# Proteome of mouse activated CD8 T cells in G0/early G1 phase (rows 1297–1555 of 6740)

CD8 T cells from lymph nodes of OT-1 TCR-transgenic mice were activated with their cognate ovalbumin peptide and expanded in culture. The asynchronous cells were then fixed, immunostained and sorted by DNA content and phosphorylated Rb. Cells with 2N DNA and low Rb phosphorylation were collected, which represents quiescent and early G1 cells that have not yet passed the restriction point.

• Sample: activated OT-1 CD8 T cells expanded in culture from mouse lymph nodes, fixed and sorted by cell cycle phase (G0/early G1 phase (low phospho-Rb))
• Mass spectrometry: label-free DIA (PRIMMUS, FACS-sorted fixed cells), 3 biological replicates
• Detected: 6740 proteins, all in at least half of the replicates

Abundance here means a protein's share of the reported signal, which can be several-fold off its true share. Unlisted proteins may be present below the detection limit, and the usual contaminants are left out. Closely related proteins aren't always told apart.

1297. Cars1 (Cysteine--tRNA ligase, cytoplasmic) [Q9ER72]: 87 ppm
1298. Gtf2f1 (General transcription factor IIF subunit 1) [Q3THK3]: 87 ppm
1299. Ebna1bp2 (Probable rRNA-processing protein EBP2) [Q9D903]: 86 ppm
1300. Dnajc2 (DnaJ homolog subfamily C member 2) [P54103]: 86 ppm
1301. Prpf3 (U4/U6 small nuclear ribonucleoprotein Prp3) [Q922U1]: 86 ppm
1302. Ttll12 (Tubulin--tyrosine ligase-like protein 12) [Q3UDE2]: 86 ppm
1303. Wnk1 (Serine/threonine-protein kinase WNK1) [P83741]: 86 ppm
1304. Utp18 (U3 small nucleolar RNA-associated protein 18 homolog) [Q5SSI6]: 86 ppm
1305. Smarcd2 (SWI/SNF-related matrix-associated actin-dependent regulator of chromatin subfamily D member 2) [Q99JR8]: 86 ppm
1306. Cnot1 (CCR4-NOT transcription complex subunit 1) [Q6ZQ08]: 86 ppm
1307. Trmt2a (tRNA (uracil-5-)-methyltransferase homolog A) [Q8BNV1]: 86 ppm
1308. Fkbp8 (Peptidyl-prolyl cis-trans isomerase FKBP8) [O35465]: 86 ppm
1309. Acsl4 (Long-chain-fatty-acid--CoA ligase 4) [Q9QUJ7]: 86 ppm
1310. Timm50 (Mitochondrial import inner membrane translocase subunit TIM50) [Q9D880]: 85 ppm
1311. Edc4 (Enhancer of mRNA-decapping protein 4) [Q3UJB9]: 85 ppm
1312. Slc2a1 (Solute carrier family 2, facilitated glucose transporter member 1) [P17809]: 85 ppm
1313. Gls (Glutaminase kidney isoform, mitochondrial) [D3Z7P3]: 85 ppm
1314. Ubap2 (Ubiquitin-associated protein 2) [Q91VX2]: 85 ppm
1315. Ppp1cc (Serine/threonine-protein phosphatase PP1-gamma catalytic subunit) [P63087]: 85 ppm
1316. Gtf2f2 (General transcription factor IIF subunit 2) [Q8R0A0]: 85 ppm
1317. Pycard (Apoptosis-associated speck-like protein containing a CARD) [Q9EPB4]: 85 ppm
1318. Napa (Alpha-soluble NSF attachment protein) [Q9DB05]: 85 ppm
1319. Elp1 (Elongator complex protein 1) [Q7TT37]: 84 ppm
1320. Hnrnpul1 (Heterogeneous nuclear ribonucleoprotein U-like protein 1) [Q8VDM6]: 84 ppm
1321. Pfdn5 (Prefoldin subunit 5) [Q9WU28]: 84 ppm
1322. Ehd4 (EH domain-containing protein 4) [Q9EQP2]: 84 ppm
1323. Rab8b (Ras-related protein Rab-8B) [P61028]: 84 ppm
1324. Drg1 (Developmentally-regulated GTP-binding protein 1) [P32233]: 84 ppm
1325. Fkbp2 (Peptidyl-prolyl cis-trans isomerase FKBP2) [P45878]: 84 ppm
1326. Ndufa4 (Cytochrome c oxidase subunit NDUFA4) [Q62425]: 83 ppm
1327. Lss (Lanosterol synthase) [Q8BLN5]: 83 ppm
1328. Mia2 (Melanoma inhibitory activity protein 2) [Q91ZV0]: 83 ppm
1329. Cope (Coatomer subunit epsilon) [O89079]: 83 ppm
1330. Efhd2 (EF-hand domain-containing protein D2) [Q9D8Y0]: 83 ppm
1331. Tbl3 (Transducin beta-like protein 3) [Q8C4J7]: 83 ppm
1332. Mical1 ([F-actin]-monooxygenase MICAL1) [Q8VDP3]: 83 ppm
1333. Kbtbd11 (Kelch repeat and BTB domain-containing protein 11) [Q8BNW9]: 83 ppm
1334. Ykt6 (Synaptobrevin homolog YKT6) [Q9CQW1]: 83 ppm
1335. Pgm1 (Phosphoglucomutase-1) [Q9D0F9]: 83 ppm
1336. Msh6 (DNA mismatch repair protein Msh6) [P54276]: 83 ppm
1337. Rpl7l1 (Large ribosomal subunit protein uL30-like 1) [Q9D8M4]: 83 ppm
1338. Polr2l (DNA-directed RNA polymerases I, II, and III subunit RPABC5) [P62876]: 83 ppm
1339. Plcg2 (1-phosphatidylinositol 4,5-bisphosphate phosphodiesterase gamma-2) [Q8CIH5]: 83 ppm
1340. Add1 (Alpha-adducin) [Q9QYC0]: 83 ppm
1341. Myo18a (Unconventional myosin-XVIIIa) [Q9JMH9]: 83 ppm
1342. Ube2c (Ubiquitin-conjugating enzyme E2 C) [Q9D1C1]: 82 ppm
1343. Akr1a1 (Aldo-keto reductase family 1 member A1) [Q9JII6]: 82 ppm
1344. Stk10 (Serine/threonine-protein kinase 10) [O55098]: 82 ppm
1345. Ric8a (Chaperone Ric-8A) [Q3TIR3]: 82 ppm
1346. Ndufc2 (NADH dehydrogenase [ubiquinone] 1 subunit C2) [Q9CQ54]: 82 ppm
1347. Sh3gl1 (Endophilin-A2) [Q62419]: 82 ppm
1348. Zranb2 (Zinc finger Ran-binding domain-containing protein 2) [Q9R020]: 82 ppm
1349. Arpp19 (cAMP-regulated phosphoprotein 19) [P56212]: 82 ppm
1350. Mcts1 (Malignant T-cell-amplified sequence 1) [Q9DB27]: 82 ppm
1351. Utp15 (U3 small nucleolar RNA-associated protein 15 homolog) [Q8C7V3]: 82 ppm
1352. Mta3 (Metastasis-associated protein MTA3) [Q924K8]: 82 ppm
1353. Gps1 (COP9 signalosome complex subunit 1) [Q99LD4]: 81 ppm
1354. Ppp6r1 (Serine/threonine-protein phosphatase 6 regulatory subunit 1) [Q7TSI3]: 81 ppm
1355. Nudcd1 (NudC domain-containing protein 1) [Q6PIP5]: 81 ppm
1356. Arhgef6 (Rho guanine nucleotide exchange factor 6) [Q8K4I3]: 81 ppm
1357. Pno1 (RNA-binding protein PNO1) [Q9CPS7]: 81 ppm
1358. Phf6 (PHD finger protein 6) [Q9D4J7]: 81 ppm
1359. Stk26 (Serine/threonine-protein kinase 26) [Q99JT2]: 81 ppm
1360. Ndufa13 (NADH dehydrogenase [ubiquinone] 1 alpha subcomplex subunit 13) [Q9ERS2]: 81 ppm
1361. Zfpm1 (Zinc finger protein ZFPM1) [O35615]: 81 ppm
1362. Tradd (Tumor necrosis factor receptor type 1-associated DEATH domain protein) [Q3U0V2]: 80 ppm
1363. Mtatp8 (ATP synthase F(0) complex subunit 8) [P03930]: 80 ppm
1364. Sart1 (U4/U6.U5 tri-snRNP-associated protein 1) [Q9Z315]: 80 ppm
1365. Lrrc8c (Volume-regulated anion channel subunit LRRC8C) [Q8R502]: 80 ppm
1366. Bysl (Bystin) [O54825]: 80 ppm
1367. Impa1 (Inositol monophosphatase 1) [O55023]: 80 ppm
1368. Ubxn2b (UBX domain-containing protein 2B) [Q0KL01]: 80 ppm
1369. Idh3g (Isocitrate dehydrogenase [NAD] subunit gamma 1, mitochondrial) [P70404]: 80 ppm
1370. Dlat (Dihydrolipoyllysine-residue acetyltransferase component of pyruvate dehydrogenase complex, mitochondrial) [Q8BMF4]: 79 ppm
1371. Fam107b (Protein FAM107B) [Q3TGF2]: 79 ppm
1372. Znrd2 (Protein ZNRD2) [P56873]: 79 ppm
1373. FAM120A (Constitutive coactivator of PPAR-gamma-like protein 1) [Q6A0A9]: 79 ppm
1374. Utp4 (U3 small nucleolar RNA-associated protein 4 homolog) [Q8R2N2]: 79 ppm
1375. Macf1 (Microtubule-actin cross-linking factor 1, isoforms 1/2/3/4) [Q9QXZ0]: 79 ppm
1376. Rexo2 (Oligoribonuclease, mitochondrial) [Q9D8S4]: 79 ppm
1377. Stt3b (Dolichyl-diphosphooligosaccharide--protein glycosyltransferase subunit STT3B) [Q3TDQ1]: 79 ppm
1378. Vps26a (Vacuolar protein sorting-associated protein 26A) [P40336]: 79 ppm
1379. Eif2b5 (Translation initiation factor eIF2B subunit epsilon) [Q8CHW4]: 79 ppm
1380. Cd2 (T-cell surface antigen CD2) [P08920]: 79 ppm
1381. Ctps1 (CTP synthase 1) [P70698]: 79 ppm
1382. Idi1 (Isopentenyl-diphosphate Delta-isomerase 1) [P58044]: 79 ppm
1383. H1-0 (Histone H1.0) [P10922]: 78 ppm
1384. Prpf4 (U4/U6 small nuclear ribonucleoprotein Prp4) [Q9DAW6]: 78 ppm
1385. Surf6 (Surfeit locus protein 6) [P70279]: 78 ppm
1386. Hat1 (Histone acetyltransferase type B catalytic subunit) [Q8BY71]: 78 ppm
1387. Nop10 (H/ACA ribonucleoprotein complex subunit 3) [Q9CQS2]: 78 ppm
1388. Tmco1 (Calcium load-activated calcium channel) [Q921L3]: 78 ppm
1389. Ap2s1 (AP-2 complex subunit sigma) [P62743]: 78 ppm
1390. Ndufb11 (NADH dehydrogenase [ubiquinone] 1 beta subcomplex subunit 11, mitochondrial) [O09111]: 78 ppm
1391. Tmx1 (Thioredoxin-related transmembrane protein 1) [Q8VBT0]: 78 ppm
1392. Prpf38b (Pre-mRNA-splicing factor 38B) [Q80SY5]: 78 ppm
1393. Vwa5a (von Willebrand factor A domain-containing protein 5A) [Q99KC8]: 78 ppm
1394. Mvp (Major vault protein) [Q9EQK5]: 78 ppm
1395. Noc2l (Nucleolar complex protein 2 homolog) [Q9WV70]: 78 ppm
1396. Krr1 (KRR1 small subunit processome component homolog) [Q8BGA5]: 78 ppm
1397. Chchd3 (MICOS complex subunit Mic19) [Q9CRB9]: 77 ppm
1398. Nol6 (Nucleolar protein 6) [Q8R5K4]: 77 ppm
1399. Slc25a11 (Mitochondrial 2-oxoglutarate/malate carrier protein) [Q9CR62]: 77 ppm
1400. Pml (Protein PML) [Q60953]: 77 ppm
1401. Rnf114 (E3 ubiquitin-protein ligase RNF114) [Q9ET26]: 77 ppm
1402. Thoc2 (THO complex subunit 2) [B1AZI6]: 77 ppm
1403. Smap2 (Stromal membrane-associated protein 2) [Q7TN29]: 77 ppm
1404. Hells (Lymphocyte-specific helicase) [Q60848]: 77 ppm
1405. Erp29 (Endoplasmic reticulum resident protein 29) [P57759]: 76 ppm
1406. Slc16a1 (Monocarboxylate transporter 1) [P53986]: 76 ppm
1407. Ndufa9 (NADH dehydrogenase [ubiquinone] 1 alpha subcomplex subunit 9, mitochondrial) [Q9DC69]: 76 ppm
1408. Galk2 (N-acetylgalactosamine kinase) [Q68FH4]: 76 ppm
1409. Aifm1 (Apoptosis-inducing factor 1, mitochondrial) [Q9Z0X1]: 76 ppm
1410. Cwc15 (Spliceosome-associated protein CWC15 homolog) [Q9JHS9]: 76 ppm
1411. Thumpd1 (THUMP domain-containing protein 1) [Q99J36]: 76 ppm
1412. Emc7 (Endoplasmic reticulum membrane protein complex subunit 7) [Q9EP72]: 76 ppm
1413. Apbb1ip (Amyloid beta A4 precursor protein-binding family B member 1-interacting protein) [Q8R5A3]: 76 ppm
1414. Mrps27 (Small ribosomal subunit protein mS27) [Q8BK72]: 76 ppm
1415. Sae1 (SUMO-activating enzyme subunit 1) [Q9R1T2]: 76 ppm
1416. Rasgrp2 (RAS guanyl-releasing protein 2) [Q9QUG9]: 76 ppm
1417. Parvg (Gamma-parvin) [Q9ERD8]: 76 ppm
1418. Cfdp1 (Craniofacial development protein 1) [O88271]: 76 ppm
1419. Nubp2 (Cytosolic Fe-S cluster assembly factor NUBP2) [Q9R061]: 76 ppm
1420. Tubg1 (Tubulin gamma-1 chain) [P83887]: 76 ppm
1421. Ppih (Peptidyl-prolyl cis-trans isomerase H) [Q9D868]: 75 ppm
1422. Larp7 (La-related protein 7) [Q05CL8]: 75 ppm
1423. Nutf2 (Nuclear transport factor 2) [P61971]: 75 ppm
1424. Skic2 (Superkiller complex protein 2) [Q6NZR5]: 75 ppm
1425. Preb (Guanine nucleotide-exchange factor SEC12) [Q9WUQ2]: 75 ppm
1426. Rab14 (Ras-related protein Rab-14) [Q91V41]: 75 ppm
1427. Wbp11 (WW domain-binding protein 11) [Q923D5]: 75 ppm
1428. Gclm (Glutamate--cysteine ligase regulatory subunit) [O09172]: 75 ppm
1429. Slc1a5 (Neutral amino acid transporter B(0)) [P51912]: 75 ppm
1430. Rrp1b (Ribosomal RNA processing protein 1 homolog B) [Q91YK2]: 75 ppm
1431. Gbp7 (Guanylate-binding protein 7) [Q91Z40]: 75 ppm
1432. Sema4a (Semaphorin-4A) [Q62178]: 75 ppm
1433. Csnk1a1 (Casein kinase I isoform alpha) [Q8BK63]: 75 ppm
1434. Far1 (Fatty acyl-CoA reductase 1) [Q922J9]: 75 ppm
1435. Zcchc8 (Zinc finger CCHC domain-containing protein 8) [Q9CYA6]: 75 ppm
1436. Mat2b (Methionine adenosyltransferase 2 subunit beta) [Q99LB6]: 75 ppm
1437. Tubb2a (Tubulin beta-2A chain) [Q7TMM9]: 75 ppm
1438. Ddx56 (Probable ATP-dependent RNA helicase DDX56) [Q9D0R4]: 75 ppm
1439. Tm9sf2 (Transmembrane 9 superfamily member 2) [P58021]: 75 ppm
1440. Gpd2 (Glycerol-3-phosphate dehydrogenase, mitochondrial) [Q64521]: 74 ppm
1441. Ufc1 (Ubiquitin-fold modifier-conjugating enzyme 1) [Q9CR09]: 74 ppm
1442. Cluh (Clustered mitochondria protein homolog) [Q5SW19]: 74 ppm
1443. Pola2 (DNA polymerase alpha subunit B) [P33611]: 74 ppm
1444. Capn1 (Calpain-1 catalytic subunit) [O35350]: 74 ppm
1445. Cept1 (Choline/ethanolaminephosphotransferase 1) [Q8BGS7]: 74 ppm
1446. Acsl5 (Long-chain-fatty-acid--CoA ligase 5) [Q8JZR0]: 74 ppm
1447. Ddx54 (ATP-dependent RNA helicase DDX54) [Q8K4L0]: 74 ppm
1448. Nomo1 (BOS complex subunit NOMO1) [Q6GQT9]: 74 ppm
1449. Rpa3 (Replication protein A 14 kDa subunit) [Q9CQ71]: 74 ppm
1450. Cops2 (COP9 signalosome complex subunit 2) [P61202]: 74 ppm
1451. Agfg1 (Arf-GAP domain and FG repeat-containing protein 1) [Q8K2K6]: 74 ppm
1452. Slamf7 (SLAM family member 7) [Q8BHK6]: 74 ppm
1453. Rbm42 (RNA-binding protein 42) [Q91V81]: 74 ppm
1454. Blvra (Biliverdin reductase A) [Q9CY64]: 74 ppm
1455. Pycr3 (Pyrroline-5-carboxylate reductase 3) [Q9DCC4]: 74 ppm
1456. Srpk1 (SRSF protein kinase 1) [O70551]: 74 ppm
1457. Zmpste24 (CAAX prenyl protease 1 homolog) [Q80W54]: 73 ppm
1458. Nup88 (Nuclear pore complex protein Nup88) [Q8CEC0]: 73 ppm
1459. Nxf1 (Nuclear RNA export factor 1) [Q99JX7]: 73 ppm
1460. Ccar2 (Cell cycle and apoptosis regulator protein 2) [Q8VDP4]: 73 ppm
1461. Gm12250 (Interferon-gamma-inducible GTPase 10) [Q0GUM3]: 73 ppm
1462. Rrp1 (Ribosomal RNA processing protein 1 homolog A) [P56183]: 73 ppm
1463. Snx9 (Sorting nexin-9) [Q91VH2]: 73 ppm
1464. Dnpep (Aspartyl aminopeptidase) [Q9Z2W0]: 73 ppm
1465. Poldip3 (Polymerase delta-interacting protein 3) [Q8BG81]: 73 ppm
1466. Nsdhl (Sterol-4-alpha-carboxylate 3-dehydrogenase, decarboxylating) [Q9R1J0]: 73 ppm
1467. Gatad2b (Transcriptional repressor p66-beta) [Q8VHR5]: 73 ppm
1468. Rbm22 (Pre-mRNA-splicing factor RBM22) [Q8BHS3]: 73 ppm
1469. Imp3 (U3 small nucleolar ribonucleoprotein protein IMP3) [Q921Y2]: 73 ppm
1470. Pdlim2 (PDZ and LIM domain protein 2) [Q8R1G6]: 72 ppm
1471. Eef1e1 (Eukaryotic translation elongation factor 1 epsilon-1) [Q9D1M4]: 72 ppm
1472. Tm9sf4 (Transmembrane 9 superfamily member 4) [Q8BH24]: 72 ppm
1473. Gstt2 (Glutathione S-transferase theta-2) [Q61133]: 72 ppm
1474. Supt5h (Transcription elongation factor SPT5) [O55201]: 72 ppm
1475. Ankrd44 (Serine/threonine-protein phosphatase 6 regulatory ankyrin repeat subunit B) [B2RXR6]: 72 ppm
1476. Itgb7 (Integrin beta-7) [P26011]: 72 ppm
1477. Slc25a12 (Electrogenic aspartate/glutamate antiporter SLC25A12, mitochondrial) [Q8BH59]: 72 ppm
1478. Pkn1 (Serine/threonine-protein kinase N1) [P70268]: 72 ppm
1479. Dctn3 (Dynactin subunit 3) [Q9Z0Y1]: 72 ppm
1480. Ecpas (Proteasome adapter and scaffold protein ECM29) [Q6PDI5]: 72 ppm
1481. Pmpcb (Mitochondrial-processing peptidase subunit beta) [Q9CXT8]: 72 ppm
1482. Acap1 (Arf-GAP with coiled-coil, ANK repeat and PH domain-containing protein 1) [Q8K2H4]: 72 ppm
1483. Ncaph (Condensin complex subunit 2) [Q8C156]: 71 ppm
1484. Nip7 (60S ribosome subunit biogenesis protein NIP7 homolog) [Q9CXK8]: 71 ppm
1485. Ifitm2 (Interferon-induced transmembrane protein 2) [Q99J93]: 71 ppm
1486. Lap3 (Cytosol aminopeptidase) [Q9CPY7]: 71 ppm
1487. Adprh (ADP-ribosylhydrolase ARH1) [P54923]: 71 ppm
1488. Ppat (Amidophosphoribosyltransferase) [Q8CIH9]: 71 ppm
1489. Sqstm1 (Sequestosome-1) [Q64337]: 71 ppm
1490. Cpsf1 (Cleavage and polyadenylation specificity factor subunit 1) [Q9EPU4]: 71 ppm
1491. Myef2 (Myelin expression factor 2) [Q8C854]: 71 ppm
1492. Ap1g1 (AP-1 complex subunit gamma-1) [P22892]: 71 ppm
1493. Prkcsh (Glucosidase 2 subunit beta) [O08795]: 71 ppm
1494. Ubac2 (Ubiquitin-associated domain-containing protein 2) [Q8R1K1]: 71 ppm
1495. Acaca (Acetyl-CoA carboxylase 1) [Q5SWU9]: 71 ppm
1496. Adk (Adenosine kinase) [P55264]: 71 ppm
1497. Arrb2 (Beta-arrestin-2) [Q91YI4]: 71 ppm
1498. Bcl7c (B-cell CLL/lymphoma 7 protein family member C) [O08664]: 71 ppm
1499. Mtch2 (Mitochondrial carrier homolog 2) [Q791V5]: 71 ppm
1500. Nptn (Neuroplastin) [P97300]: 71 ppm
1501. Brd4 (Bromodomain-containing protein 4) [Q9ESU6]: 71 ppm
1502. Rab35 (Ras-related protein Rab-35) [Q6PHN9]: 71 ppm
1503. Nup160 (Nuclear pore complex protein Nup160) [Q9Z0W3]: 71 ppm
1504. Tm9sf3 (Transmembrane 9 superfamily member 3) [Q9ET30]: 70 ppm
1505. Yy1 (Transcriptional repressor protein YY1) [Q00899]: 70 ppm
1506. Prpf38a (Pre-mRNA-splicing factor 38A) [Q4FK66]: 70 ppm
1507. Hectd1 (E3 ubiquitin-protein ligase HECTD1) [Q69ZR2]: 70 ppm
1508. Erlin2 (Erlin-2) [Q8BFZ9]: 70 ppm
1509. Dpf2 (Zinc finger protein ubi-d4) [Q61103]: 70 ppm
1510. Plin3 (Perilipin-3) [Q9DBG5]: 70 ppm
1511. Stmn2 (Stathmin-2) [P55821]: 70 ppm
1512. Isoc1 (Isochorismatase domain-containing protein 1) [Q91V64]: 70 ppm
1513. Ndufs2 (NADH dehydrogenase [ubiquinone] iron-sulfur protein 2, mitochondrial) [Q91WD5]: 70 ppm
1514. Tbl1xr1 (F-box-like/WD repeat-containing protein TBL1XR1) [Q8BHJ5]: 70 ppm
1515. Cul3 (Cullin-3) [Q9JLV5]: 70 ppm
1516. Utp6 (U3 small nucleolar RNA-associated protein 6 homolog) [Q8VCY6]: 70 ppm
1517. Denr (Density-regulated protein) [Q9CQJ6]: 70 ppm
1518. Myh10 (Myosin-10) [Q61879]: 70 ppm
1519. Sema4d (Semaphorin-4D) [O09126]: 70 ppm
1520. Sart3 (Spliceosome associated factor 3, U4/U6 recycling protein) [Q9JLI8]: 70 ppm
1521. Erc1 (ELKS/Rab6-interacting/CAST family member 1) [Q99MI1]: 70 ppm
1522. Thyn1 (Thymocyte nuclear protein 1) [Q91YJ3]: 70 ppm
1523. Ctsw (Cathepsin W) [P56203]: 69 ppm
1524. Ap3b1 (AP-3 complex subunit beta-1) [Q9Z1T1]: 69 ppm
1525. Ifi35 (Interferon-induced 35 kDa protein homolog) [Q9D8C4]: 69 ppm
1526. Spr (Sepiapterin reductase) [Q64105]: 69 ppm
1527. Sar1b (Small COPII coat GTPase SAR1B) [Q9CQC9]: 69 ppm
1528. Cisd2 (CDGSH iron-sulfur domain-containing protein 2) [Q9CQB5]: 69 ppm
1529. Timm17b (Mitochondrial import inner membrane translocase subunit Tim17-B) [Q9Z0V7]: 69 ppm
1530. Nfkb1 (Nuclear factor NF-kappa-B p105 subunit) [P25799]: 69 ppm
1531. Xylb (Xylulose kinase) [Q3TNA1]: 69 ppm, detected in 2 of 3
1532. Exosc6 (Exosome complex component MTR3) [Q8BTW3]: 69 ppm
1533. Hsd17b4 (Peroxisomal multifunctional enzyme type 2) [P51660]: 69 ppm
1534. Pdk3 ([Pyruvate dehydrogenase (acetyl-transferring)] kinase isozyme 3, mitochondrial) [Q922H2]: 69 ppm
1535. Nol10 (Nucleolar protein 10) [Q5RJG1]: 69 ppm
1536. Gimap1 (GTPase IMAP family member 1) [P70224]: 69 ppm
1537. Tubal3 (Tubulin alpha chain-like 3) [Q3UX10]: 69 ppm
1538. Trip12 (E3 ubiquitin-protein ligase TRIP12) [G5E870]: 68 ppm
1539. Polr2d (DNA-directed RNA polymerase II subunit RPB4) [Q9D7M8]: 68 ppm
1540. Wdr12 (Ribosome biogenesis protein WDR12) [Q9JJA4]: 68 ppm
1541. Vamp3 (Vesicle-associated membrane protein 3) [P63024]: 68 ppm
1542. Nup54 (Nuclear pore complex protein Nup54) [Q8BTS4]: 68 ppm
1543. Impa2 (Inositol monophosphatase 2) [Q91UZ5]: 68 ppm
1544. Sympk (Symplekin) [Q80X82]: 68 ppm
1545. Cdipt (CDP-diacylglycerol--inositol 3-phosphatidyltransferase) [Q8VDP6]: 68 ppm
1546. Arid1a (AT-rich interactive domain-containing protein 1A) [A2BH40]: 68 ppm
1547. Map7d1 (MAP7 domain-containing protein 1) [A2AJI0]: 68 ppm
1548. Memo1 (Protein MEMO1) [Q91VH6]: 68 ppm
1549. Nsa2 (Ribosome biogenesis protein NSA2 homolog) [Q9CR47]: 68 ppm
1550. Cpsf2 (Cleavage and polyadenylation specificity factor subunit 2) [O35218]: 67 ppm
1551. Nckap1l (Nck-associated protein 1-like) [Q8K1X4]: 67 ppm
1552. Ppp1r7 (Protein phosphatase 1 regulatory subunit 7) [Q3UM45]: 67 ppm
1553. Lsm6 (U6 snRNA-associated Sm-like protein LSm6) [P62313]: 67 ppm
1554. Acadm (Medium-chain specific acyl-CoA dehydrogenase, mitochondrial) [P45952]: 67 ppm
1555. Ndufa8 (NADH dehydrogenase [ubiquinone] 1 alpha subcomplex subunit 8) [Q9DCJ5]: 67 ppm